Plasmodium falciparum Dynein regulatory complex protein 1 C-terminal domain-containing protein (PF3D7_1403400)

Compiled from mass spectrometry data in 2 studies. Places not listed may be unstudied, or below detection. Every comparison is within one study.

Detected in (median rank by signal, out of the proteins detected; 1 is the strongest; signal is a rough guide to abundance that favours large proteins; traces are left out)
stage V gametocytes	no. 1200 of 2300 (1 study)
cultured cells	no. 2100 of 4200 (1 study)

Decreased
GID2 knockout vs wild type [Plasmodium falciparum parasites in cultured human red blood cells, whole cell lysate]: 3x (n=5)
GD1 knockout vs wild type, day 5 [Plasmodium falciparum gametocytes in cultured human red blood cells]: quantified only in WT day 5 (n=5)
DPL deletion vs wild type, day 6 [Plasmodium falciparum IGP2 gametocytes in cultured human red blood cells]: 5.4x (n=4)
DPL deletion vs wild type, day 9 [Plasmodium falciparum IGP2 gametocytes in cultured human red blood cells]: 6x (n=4)
DPL deletion vs wild type, day 12 [Plasmodium falciparum IGP2 gametocytes in cultured human red blood cells]: 9.6x (n=4)